## Rattus norvegicus Pcnt Pericentrin

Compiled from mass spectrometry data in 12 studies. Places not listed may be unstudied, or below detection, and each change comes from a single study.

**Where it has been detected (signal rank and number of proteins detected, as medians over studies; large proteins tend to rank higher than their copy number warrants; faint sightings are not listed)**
spermatids  #330 of 4200 (1 study)
spermatocytes  #580 of 4300 (1 study)
heart primordium  #2400 of 7200 (1 study)
INS-1E cells  #2900 of 10000 (1 study)
heart  #2400 of 6500 (2 studies, 1200 to 3700)
Sertoli cells  #2100 of 4400 (1 study)
primitive heart tube  #3100 of 7100 (1 study)
right atrium  #3100 of 5700 (1 study)
heart left ventricle  #2600 of 3900 (1 study)
left atrium  #3200 of 5600 (1 study)
bone marrow mesenchymal stromal cells  #3800 of 7300 (1 study)
left ventricle  #3400 of 5400 (1 study)
right ventricle  #3500 of 5300 (1 study)
kidney  #4200 of 7600 (2 studies, 3300 to 5000)
testis  #3800 of 5600 (1 study)
neurointermediate lobe of pituitary  #4800 of 7300 (2 studies, 4600 to 5000)

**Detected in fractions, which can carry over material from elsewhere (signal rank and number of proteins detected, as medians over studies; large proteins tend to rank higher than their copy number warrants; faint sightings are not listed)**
INS-1E cells, nucleus  #1100 of 9300 (1 study)

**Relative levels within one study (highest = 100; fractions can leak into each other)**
fractions of INS-1E cells: nucleus 100, whole 19, membranes 17, cytoplasm 16

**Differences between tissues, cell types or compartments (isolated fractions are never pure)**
Rattus norvegicus INS-1E cells | cytoplasm vs total lysate | 1.6x lower (n=3)
Rattus norvegicus INS-1E cells | nucleus vs total lysate | 5x higher (n=3)